Primary metabolites in leaf extracts of wild hedge mustard (Sisymbrium officinale) by GC-MS

Leaves of wild Sisymbrium officinale, a Mediterranean medicinal herb of the mustard family, were freeze-dried and extracted with solvents of differing polarity (water, methanol, ethanol, acetone and chloroform). The crude extracts were split into polar and nonpolar phases and analysed by gas chromatography–mass spectrometry after derivatization, a method suited to small polar compounds such as sugars, amino and organic acids. Values here combine all the solvent extracts, so they reflect what these solvents pull out of the leaf rather than the leaf's full composition.

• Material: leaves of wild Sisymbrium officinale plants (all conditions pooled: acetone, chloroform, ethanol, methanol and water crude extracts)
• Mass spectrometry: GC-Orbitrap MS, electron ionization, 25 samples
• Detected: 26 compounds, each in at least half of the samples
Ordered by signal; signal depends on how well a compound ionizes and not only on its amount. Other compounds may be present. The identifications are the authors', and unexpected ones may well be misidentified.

rank	molecule
1	GABA
2	Valine
3	myo-Inositol
4	Lysine
5	Glycine
6	Cellobiose
7	Ornithine
8	O-Tyrosine
9	Galactonic acid
10	Gluconic acid
11	Glutamic acid
12	Trehalose
13	Pseudouridine
14	5-Aminovaleric acid
15	Citric acid
16	Rhamnose
17	Sedoheptulose
18	Cadaverine
19	alpha-Linolenic acid
20	Fructose
21	Gulose
22	Kaempferol 3-O-arabinopyranoside
23	Tyramine
24	2-Phenylethyl beta-D-glucopyranoside
25	Monostearin
26	Maltose

GABA, valine, myo-inositol and several amino acids such as lysine, glycine and ornithine head the list, while sugars including trehalose, rhamnose and fructose sit lower. A few amines likely formed by decarboxylation of amino acids, such as cadaverine and tyramine, are also detected. Intensities in GC-MS depend on derivatization and ionization efficiency, so ranks between compound classes are only a rough guide.